== Lipids in human maternal feces by C8 reversed-phase LC-MS ==

Mothers in a mother–infant cohort provided stool around delivery and during the following months. Samples were homogenised, extracted with isopropanol, and analysed for lipids by C8 reversed-phase chromatography with positive-ion mass spectrometry. Time points are pooled.

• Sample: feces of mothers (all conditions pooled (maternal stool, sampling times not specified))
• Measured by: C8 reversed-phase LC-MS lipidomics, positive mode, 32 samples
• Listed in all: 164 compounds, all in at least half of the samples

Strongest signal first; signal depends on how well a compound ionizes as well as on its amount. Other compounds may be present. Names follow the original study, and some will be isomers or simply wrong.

• TG 54:6
• TG 54:5
• TG 54:4
• TG 54:3
• TG 52:4
• TG 52:3
• TG 54:7
• TG 52:2
• TG 56:3
• DG 36:4
• DG 36:3
• DG 36:2
• TG 54:8
• TG 54:2
• TG 52:5
• DG 34:2
• TG 50:2
• DG 34:1
• TG 54:9
• TG 50:1
• TG 52:1
• LPE 20:0
• TG 52:6
• TG 54:1
• DG 36:1
• CE 18:1
• TG 56:4
• TG 56:2
• TG 56:5
• TG 50:3
• TG 52:0
• MG 18:0
• CE 18:2
• CE 20:3
• DG 34:3
• TG 48:0
• CE 18:0
• TG 55:3
• TG 50:0
• Coenzyme Q10
• PC 34:1
• DG 30:0
• DG 32:0
• DG 36:0
• LPC 16:0
• DG 34:0
• TG 50:4
• TG 56:6
• SM 34:1;O2
• PC 34:2
• PC 36:2
• DG 32:1
• LPE 16:0
• Cholesterol
• TG 53:3
• Cer 18:1;O2/16:0
• TG 56:1
• CE 16:0
• CE 20:4
• TG 48:1
• TG 48:2
• Coenzyme Q9
• LPC 18:0
• PC 36:3
• TG 46:0
• PC 36:4
• PE 34:2
• PC 36:1
• DG 32:2
• TG 53:2
• LPC 18:1
• PC 32:0
• 7-Dehydrodesmosterol
• PC 34:0
• PE 34:0
• TG 48:3
• DG 38:4
• TG 50:5
• TG 44:0
• TG 52:7
• Sphingosine
• TG 46:1
• TG 51:2
• CE 22:6
• CE 18:3
• LPC 18:2
• TG 42:0
• TG 51:3
• Cer 18:1;O2/24:0
• CE 16:1
• SM with a 18:0 acyl chain
• PE 32:1
• PC O-38:6
• LPC 24:0
• PC 30:0
• Cer 18:1;O2/22:0
• PC 34:3
• Linoleoyl ethanolamide
• TG 60:12
• SM with a 14:0 acyl chain
• TG 44:1
• MG 16:1
• TG 47:0
• Cer 18:1;O2/24:1
• SM with a 24:1 acyl chain
• TG 45:0
• PE 32:0
• TG 46:2
• LPC 20:5
• TG 49:2
• CE 22:4
• SM 38:1;O2
• SM with a 24:0 acyl chain
• PC P-34:1
• Palmitoylethanolamide
• SM 40:1;O2
• TG 49:0
• CE 20:5
• TG 49:1
• TG 51:1
• LPE 18:1
• PE 36:4
• DG 38:5
• Piperine
• CE 22:5
• TG 47:1
• beta-Sitosterol
• Campesterol
• PE 36:0
• CE 14:0
• TG 44:2
• LPC 16:1
• LPE 18:0
• TG 58:6
• TG 51:0
• PC 34:4
• SM with a 22:1 acyl chain
• PC 32:1
• TG 50:6
• PC O-34:3
• TG 45:1
• TG 47:2
• PC P-34:2
• PC 36:0
• TG 48:4
• TG 49:3
• TG 58:10
• TG 58:9
• PC P-36:1
• PC 38:6
• TG 56:7
• N-Oleoylethanolamine
• TG 43:1
• PC O-36:2
• PC P-36:4
• LPE 22:0
• LPC 14:0
• PC 38:2
• PC 38:3
• TG 56:8
• TG 58:7
• MG 22:1
• PC 40:9
• TG 56:9

Triglycerides with 52 to 54 carbons and several double bonds dominate, followed by diglycerides. This pattern points to unabsorbed dietary fat and its partial hydrolysis products. Cholesteryl esters and phospholipids rank well below them.